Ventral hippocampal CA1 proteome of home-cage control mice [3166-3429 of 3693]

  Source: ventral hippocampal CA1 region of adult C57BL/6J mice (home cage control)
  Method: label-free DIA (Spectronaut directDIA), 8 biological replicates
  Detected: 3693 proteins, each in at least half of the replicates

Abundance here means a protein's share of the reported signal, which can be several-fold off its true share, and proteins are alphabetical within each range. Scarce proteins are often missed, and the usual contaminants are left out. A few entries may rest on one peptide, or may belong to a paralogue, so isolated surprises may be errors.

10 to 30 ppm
gene	accession	description
Abhd3	Q91ZH7	Phospholipase ABHD3
Acsl5	Q8JZR0	Long-chain-fatty-acid--CoA ligase 5
Acy1	Q99JW2	Aminoacylase-1
Adgrb2	Q8CGM1	Adhesion G protein-coupled receptor B2
Agrn	A2ASQ1	Agrin
Ahi1	Q8K3E5	Jouberin
Aifm3	Q3TY86	Apoptosis-inducing factor 3
Akap10	O88845	A-kinase anchor protein 10, mitochondrial
Ankib1	Q6ZPS6	Ankyrin repeat and IBR domain-containing protein 1
Anxa4	P97429	Annexin A4
Arpc1b	Q9WV32	Actin-related protein 2/3 complex subunit 1B
Aspscr1	Q8VBT9	Tether containing UBX domain for GLUT4
Atg2b	Q80XK6	Autophagy-related protein 2 homolog B
Bcam	Q9R069	Basal cell adhesion molecule
Btf3	Q64152	Transcription factor BTF3
C2cd4c	Q5HZI2	C2 calcium-dependent domain-containing protein 4C
Cbl	P22682	E3 ubiquitin-protein ligase CBL
Cc2d1a	Q8K1A6	Coiled-coil and C2 domain-containing protein 1A
Ccdc93	Q7TQK5	Coiled-coil domain-containing protein 93
Chchd4	Q8VEA4	Mitochondrial intermembrane space import and assembly protein 40
Clcn3	P51791	H(+)/Cl(-) exchange transporter 3
Clic1	Q9Z1Q5	Chloride intracellular channel protein 1
Cnn1	Q08091	Calponin-1
Cnpy3	Q9DAU1	Protein canopy homolog 3
Cops7b	Q8BV13	COP9 signalosome complex subunit 7b
Coq5	Q9CXI0	2-methoxy-6-polyprenyl-1,4-benzoquinol methylase, mitochondrial
Crocc	Q8CJ40	Rootletin
Crot	Q9DC50	Peroxisomal carnitine O-octanoyltransferase
Csnk1g3	Q8C4X2	Casein kinase I isoform gamma-3
Ctbp2	P56546	C-terminal-binding protein 2
Dag1	Q62165	Dystroglycan 1
Dagla	Q6WQJ1	Diacylglycerol lipase-alpha
Dkk3	Q9QUN9	Dickkopf-related protein 3
Dock10	Q8BZN6	Dedicator of cytokinesis protein 10
Dpp8	Q80YA7	Dipeptidyl peptidase 8
Eci2	Q9WUR2	Enoyl-CoA delta isomerase 2
Efnb1	P52795	Ephrin-B1
Elp4	Q9ER73	Elongator complex protein 4
Ephb2	P54763	Ephrin type-B receptor 2
Fam114a2	Q8VE88	Protein FAM114A2
Fam81a	Q3UXZ6	Protein FAM81A
Fbxl15	Q91W61	F-box/LRR-repeat protein 15
Fnta	Q61239	Protein farnesyltransferase/geranylgeranyltransferase type-1 subunit alpha
Gdpgp1	Q3TLS3	GDP-D-glucose phosphorylase 1
Gjc3	Q921C1	Gap junction gamma-3 protein
Hdgfl2	Q3UMU9	Hepatoma-derived growth factor-related protein 2
Heatr5b	Q8C547	HEAT repeat-containing protein 5B
Hectd3	Q3U487	E3 ubiquitin-protein ligase HECTD3
Hspg2	Q05793	Basement membrane-specific heparan sulfate proteoglycan core protein
Itga6	Q61739	Integrin alpha-6
Itsn2	Q9Z0R6	Intersectin-2
Jph4	Q80WT0	Junctophilin-4
Katnb1	Q8BG40	Katanin p80 WD40 repeat-containing subunit B1
Kcnd3	Q9Z0V1	A-type voltage-gated potassium channel KCND3
Kctd4	Q9D7X1	BTB/POZ domain-containing protein KCTD4
Kif5a	P33175	Kinesin heavy chain isoform 5A
Lipt2	Q9D009	Octanoyl-[acyl-carrier-protein]:protein N-octanoyltransferase LIPT2, mitochondrial
Lmbrd2	Q8C561	G-protein coupled receptor-associated protein LMBRD2
Lrrc8c	Q8R502	Volume-regulated anion channel subunit LRRC8C
Lrrtm4	Q80XG9	Leucine-rich repeat transmembrane neuronal protein 4
Lzts1	P60853	Leucine zipper putative tumor suppressor 1
Mark3	Q03141	MAP/microtubule affinity-regulating kinase 3
Mast3	Q3U214	Microtubule-associated serine/threonine-protein kinase 3
Mios	Q8VE19	GATOR2 complex protein MIOS
Mms19	Q9D071	MMS19 nucleotide excision repair protein homolog
Mrpl14	Q9D1I6	Large ribosomal subunit protein uL14m
Mrpl15	Q9CPR5	Large ribosomal subunit protein uL15m
Mrpl37	Q921S7	Large ribosomal subunit protein mL37
Mrps27	Q8BK72	Small ribosomal subunit protein mS27
Mrrf	Q9D6S7	Ribosome-recycling factor, mitochondrial
Mta2	Q9R190	Metastasis-associated protein MTA2
Mtmr7	Q9Z2C9	Phosphatidylinositol-3-phosphate phosphatase MTMR7
Mug1	P28665	Murinoglobulin-1
Naa30	Q8CES0	N-alpha-acetyltransferase 30
Ncoa7	Q6DFV7	Nuclear receptor coactivator 7
Nlgn1	Q99K10	Neuroligin-1
Noct	O35710	Nocturnin
Nrip3	Q9JJR9	Nuclear receptor-interacting protein 3
Nup35	Q8R4R6	Nucleoporin NUP35
Oxsm	Q9D404	3-oxoacyl-[acyl-carrier-protein] synthase, mitochondrial
Pak5	Q8C015	Serine/threonine-protein kinase PAK 5
Parp1	P11103	Poly [ADP-ribose] polymerase 1
Pars2	Q8CFI5	Probable proline--tRNA ligase, mitochondrial
Parva	Q9EPC1	Alpha-parvin
Pcnp	Q6P8I4	PEST proteolytic signal-containing nuclear protein
Pi4k2a	Q2TBE6	Phosphatidylinositol 4-kinase type 2-alpha
Pik3r2	O08908	Phosphatidylinositol 3-kinase regulatory subunit beta
Plpp6	Q9D4F2	Polyisoprenoid diphosphate/phosphate phosphohydrolase PLPP6
Pnn	O35691	Pinin
Poglut1	Q8BYB9	Protein O-glucosyltransferase 1
Ppif	Q99KR7	Peptidyl-prolyl cis-trans isomerase F, mitochondrial
Ppp1r12c	Q3UMT1	Protein phosphatase 1 regulatory subunit 12C
Prkag2	Q91WG5	5'-AMP-activated protein kinase subunit gamma-2
Prune2	Q52KR3	Protein prune homolog 2
Ptp4a1	Q63739	Protein tyrosine phosphatase type IVA 1
Q9CYS6	Q9CYS6	Uncharacterized protein C2orf72 homolog
Rab11fip2	G3XA57	Rab11 family-interacting protein 2
Ranbp2	Q9ERU9	E3 SUMO-protein ligase RanBP2
Rapgefl1	Q68EF8	Rap guanine nucleotide exchange factor-like 1
Rgs6	Q9Z2H2	Regulator of G-protein signaling 6
Rimoc1	Q8BR90	RAB7A-interacting MON1-CCZ1 complex subunit 1
Robo2	Q7TPD3	Roundabout homolog 2
S100a1	P56565	Protein S100-A1
Sec23b	Q9D662	Protein transport protein Sec23B
Sel1l	Q9Z2G6	Protein sel-1 homolog 1
Selenom	Q8VHC3	Selenoprotein M
Serinc5	Q8BHJ6	Serine incorporator 5
Serpina1e	Q00898	Alpha-1-antitrypsin 1-5
Shisa6	Q3UH99	Protein shisa-6
Slc25a42	Q8R0Y8	Mitochondrial coenzyme A transporter SLC25A42
Slc4a3	P16283	Anion exchange protein 3
Slc9a7	Q8BLV3	Sodium/hydrogen exchanger 7
Smarcc2	Q6PDG5	SWI/SNF complex subunit SMARCC2
Snrnp40	Q6PE01	U5 small nuclear ribonucleoprotein 40 kDa protein
Sorl1	O88307	Sortilin-related receptor
Spart	Q8R1X6	Spartin
Sphk2	Q9JIA7	Sphingosine kinase 2
Spon1	Q8VCC9	Spondin-1
Srrm1	Q52KI8	Serine/arginine repetitive matrix protein 1
Sugp2	Q8CH09	SURP and G-patch domain-containing protein 2
Surf1	P09925	Surfeit locus protein 1
Tbc1d9b	Q5SVR0	TBC1 domain family member 9B
Tbcc	Q8VCN9	Tubulin-specific chaperone C
Tbl2	Q9R099	Transducin beta-like protein 2
Tbrg4	Q91YM4	FAST kinase domain-containing protein 4
Tex2	Q6ZPJ0	Testis-expressed protein 2
Thoc6	Q5U4D9	THO complex subunit 6 homolog
Tmem121b	Q99MX7	Transmembrane protein 121B
Tnpo1	Q8BFY9	Transportin-1
Top2b	Q64511	DNA topoisomerase 2-beta
Tp53bp1	P70399	TP53-binding protein 1
Tph2	Q8CGV2	Tryptophan 5-hydroxylase 2
Ttc39c	Q8VE09	Tetratricopeptide repeat protein 39C
Tyro3	P55144	Tyrosine-protein kinase receptor TYRO3
Ube3c	Q80U95	Ubiquitin-protein ligase E3C
Ube4a	E9Q735	Ubiquitin conjugation factor E4 A
Ubxn4	Q8VCH8	UBX domain-containing protein 4
Uros	P51163	Uroporphyrinogen-III synthase
Usp4	P35123	Ubiquitin carboxyl-terminal hydrolase 4
Vipas39	Q8BGQ1	Spermatogenesis-defective protein 39 homolog
Vps39	Q8R5L3	Vam6/Vps39-like protein
Wdr82	Q8BFQ4	WD repeat-containing protein 82
Yars2	Q8BYL4	Tyrosine--tRNA ligase, mitochondrial
Zfand2b	Q91X58	AN1-type zinc finger protein 2B
Znf512	Q69Z99	Zinc finger protein 512
Znrd2	P56873	Protein ZNRD2

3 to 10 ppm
gene	accession	protein_name
Ablim3	Q69ZX8	Actin-binding LIM protein 3
Adcy2	Q80TL1	Adenylate cyclase type 2
Akap12	Q9WTQ5	A-kinase anchor protein 12
Anpep	P97449	Aminopeptidase N
Ap3m1	Q9JKC8	AP-3 complex subunit mu-1
Arhgap23	Q69ZH9	Rho GTPase-activating protein 23
As3mt	Q91WU5	Arsenite methyltransferase
Atxn2	O70305	Ataxin-2
Bltp3b	A2RSJ4	Bridge-like lipid transfer protein family member 3B
Btf3l4	Q9CQH7	Transcription factor BTF3 homolog 4
Celf1	P28659	CUGBP Elav-like family member 1
Cherp	Q8CGZ0	Calcium homeostasis endoplasmic reticulum protein
Chgb	P16014	Secretogranin-1
Clcn4	Q61418	H(+)/Cl(-) exchange transporter 4
Cnih2	O35089	Protein cornichon homolog 2
Dcakd	Q8BHC4	Dephospho-CoA kinase domain-containing protein
Ddc	O88533	Aromatic-L-amino-acid decarboxylase
Ddhd1	Q80YA3	Phospholipase DDHD1
Ddn	Q80TS7	Dendrin
Dnajb5	O89114	DnaJ homolog subfamily B member 5
Dnajc3	Q91YW3	DnaJ homolog subfamily C member 3
Ears2	Q9CXJ1	Nondiscriminating glutamyl-tRNA synthetase EARS2, mitochondrial
Egfr	Q01279	Epidermal growth factor receptor
Ehbp1	Q69ZW3	EH domain-binding protein 1
Eif2b1	Q99LC8	Translation initiation factor eIF2B subunit alpha
Eif3h	Q91WK2	Eukaryotic translation initiation factor 3 subunit H
Elfn1	Q8C8T7	Protein ELFN1
Fam120b	Q6RI63	Constitutive coactivator of peroxisome proliferator-activated receptor gamma
Fbxl20	Q9CZV8	F-box/LRR-repeat protein 20
Fibp	Q9JI19	Acidic fibroblast growth factor intracellular-binding protein
Flnb	Q80X90	Filamin-B
Fmr1	P35922	Fragile X messenger ribonucleoprotein 1
Fntb	Q8K2I1	Protein farnesyltransferase subunit beta
Frmd8	Q3UFK8	FERM domain-containing protein 8
Fundc2	Q9D6K8	FUN14 domain-containing protein 2
Galnt16	Q9JJ61	Polypeptide N-acetylgalactosaminyltransferase 16
Gcc2	Q8CHG3	GRIP and coiled-coil domain-containing protein 2
Gfra1	P97785	GDNF family receptor alpha-1
Gramd1b	Q80TI0	Protein Aster-B
Grid1	Q61627	Glutamate receptor ionotropic, delta-1
Hecw2	Q6I6G8	E3 ubiquitin-protein ligase HECW2
Htatsf1	Q8BGC0	17S U2 SnRNP complex component HTATSF1
Ift22	Q9DAI2	Intraflagellar transport protein 22 homolog
Iqcb1	Q8BP00	IQ calmodulin-binding motif-containing protein 1
Islr2	Q5RKR3	Immunoglobulin superfamily containing leucine-rich repeat protein 2
Jup	Q02257	Junction plakoglobin
Lhpp	Q9D7I5	Phospholysine phosphohistidine inorganic pyrophosphate phosphatase
Limch1	Q3UH68	LIM and calponin homology domains-containing protein 1
Lims1	Q99JW4	LIM and senescent cell antigen-like-containing domain protein 1
Lpp	Q8BFW7	Lipoma-preferred partner homolog
Magi1	Q6RHR9	Membrane-associated guanylate kinase, WW and PDZ domain-containing protein 1
Mavs	Q8VCF0	Mitochondrial antiviral-signaling protein
Memo1	Q91VH6	Protein MEMO1
Mindy1	Q76LS9	Ubiquitin carboxyl-terminal hydrolase MINDY-1
Mprip	P97434	Myosin phosphatase Rho-interacting protein
Mrpl38	Q8K2M0	Large ribosomal subunit protein mL38
Mrps18a	Q99N85	Large ribosomal subunit protein mL66
Mrtfb	P59759	Myocardin-related transcription factor B
Mt3	P28184	Metallothionein-3
Mturn	Q8CGA4	Maturin
Mycbp2	Q7TPH6	E3 ubiquitin-protein ligase MYCBP2
Myl9	Q9CQ19	Myosin regulatory light polypeptide 9
Naaa	Q9D7V9	N-acylethanolamine-hydrolyzing acid amidase
Ncbp1	Q3UYV9	Nuclear cap-binding protein subunit 1
Nhp2	Q9CRB2	H/ACA ribonucleoprotein complex subunit 2
Osgep	Q8BWU5	tRNA N6-adenosine threonylcarbamoyltransferase
Pde4a	O89084	3',5'-cyclic-AMP phosphodiesterase 4A
Pir	Q9D711	Pirin
Plxna2	P70207	Plexin-A2
Pnpla8	Q8K1N1	Calcium-independent phospholipase A2-gamma
Ppip5k1	A2ARP1	Inositol hexakisphosphate and diphosphoinositol-pentakisphosphate kinase 1
Ppp1r12b	Q8BG95	Protein phosphatase 1 regulatory subunit 12B
Ppp1r14a	Q91VC7	Protein phosphatase 1 regulatory subunit 14A
Ppp1r1a	Q9ERT9	Protein phosphatase 1 regulatory subunit 1A
Prpf31	Q8CCF0	U4/U6 small nuclear ribonucleoprotein Prp31
Rab3ip	Q68EF0	Rab-3A-interacting protein
Ralbp1	Q62172	RalA-binding protein 1
Rasgrf2	P70392	Ras-specific guanine nucleotide-releasing factor 2
Rexo2	Q9D8S4	Oligoribonuclease, mitochondrial
Rgs12	Q8CGE9	Regulator of G-protein signaling 12
Rilpl1	Q9JJC6	RILP-like protein 1
Rnf141	Q99MB7	RING finger protein 141
Rtkn	Q8C6B2	Rhotekin
Rusf1	Q91W34	RUS family member 1
Sdc3	Q64519	Syndecan-3
Sema4d	O09126	Semaphorin-4D
Setd3	Q91WC0	Actin-histidine N-methyltransferase
Sh3kbp1	Q8R550	SH3 domain-containing kinase-binding protein 1
Shc3	Q61120	SHC-transforming protein 3
Slmap	Q3URD3	Sarcolemmal membrane-associated protein
Smad4	P97471	Mothers against decapentaplegic homolog 4
Smap	Q9R0P4	Small acidic protein
Spg7	Q3ULF4	Mitochondrial inner membrane m-AAA protease component paraplegin
Sphkap	Q6NSW3	A-kinase anchor protein SPHKAP
Spire1	Q52KF3	Protein spire homolog 1
Spred1	Q924S8	Sprouty-related, EVH1 domain-containing protein 1
Srp19	Q9D7A6	Signal recognition particle 19 kDa protein
Stard5	Q9EPQ7	StAR-related lipid transfer protein 5
Stim2	P83093	Stromal interaction molecule 2
Tab1	Q8CF89	TGF-beta-activated kinase 1 and MAP3K7-binding protein 1
Tbk1	Q9WUN2	Serine/threonine-protein kinase TBK1
Tgfbrap1	Q3UR70	Transforming growth factor-beta receptor-associated protein 1
Tinagl1	Q99JR5	Tubulointerstitial nephritis antigen-like
Tmcc2	Q80W04	Transmembrane and coiled-coil domains protein 2
Tpmt	O55060	Thiopurine S-methyltransferase
Trappc10	Q3TLI0	Trafficking protein particle complex subunit 10
Tspyl4	Q8VD63	Testis-specific Y-encoded-like protein 4
Ttl	P38585	Tubulin--tyrosine ligase
Tubgcp2	Q921G8	Gamma-tubulin complex component 2
Ubash3b	Q8BGG7	Ubiquitin-associated and SH3 domain-containing protein B
Umps	P13439	Uridine 5'-monophosphate synthase
Usp24	B1AY13	Ubiquitin carboxyl-terminal hydrolase 24
Usp46	P62069	Ubiquitin carboxyl-terminal hydrolase 46
Vps35l	Q8BWQ6	VPS35 endosomal protein-sorting factor-like
Vps37b	Q8R0J7	Vacuolar protein sorting-associated protein 37B
Wdr45b	Q9CR39	WD repeat domain phosphoinositide-interacting protein 3
Xpot	Q9CRT8	Exportin-T
Zng1	Q8VEH6	Zinc-regulated GTPase metalloprotein activator 1